## SNF1-like protein kinase ssp2 (ssp2), Schizosaccharomyces pombe [O74536]

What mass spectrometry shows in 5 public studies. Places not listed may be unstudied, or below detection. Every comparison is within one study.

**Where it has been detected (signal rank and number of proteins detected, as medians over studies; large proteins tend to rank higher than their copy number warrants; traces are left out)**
* cultured cells | no. 1100 of 2400 (3 studies, 660 to 1400)

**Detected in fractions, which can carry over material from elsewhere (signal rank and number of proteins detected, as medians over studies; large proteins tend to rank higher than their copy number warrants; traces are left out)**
* cultured cells, culture medium | no. 380 of 2800 (1 study)

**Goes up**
* Schizosaccharomyces pombe whole-cell lysates | phosphate-free medium for 8 h vs before starvation | 1.3×
* Schizosaccharomyces pombe whole-cell lysates | phosphate-free medium for 12 h vs before starvation | 1.3×
* Schizosaccharomyces pombe whole-cell lysates | phosphate-free medium for 24 h vs before starvation | 1.3×